Xenopus tropicalis aars1 (Alanine--tRNA ligase)

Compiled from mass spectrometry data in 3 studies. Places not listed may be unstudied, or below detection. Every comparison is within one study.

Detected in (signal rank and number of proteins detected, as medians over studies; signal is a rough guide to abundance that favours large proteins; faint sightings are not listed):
* stratum corneum	rank 52 of 290 (1 study)
* toe tip with claw	rank 420 of 2100 (1 study)
* back skin	rank 460 of 2100 (1 study)
* toe tip	rank 540 of 2300 (1 study)

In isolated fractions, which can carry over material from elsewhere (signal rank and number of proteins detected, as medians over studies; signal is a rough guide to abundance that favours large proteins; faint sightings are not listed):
* skin, stratum corneum	rank 300 of 1200 (1 study)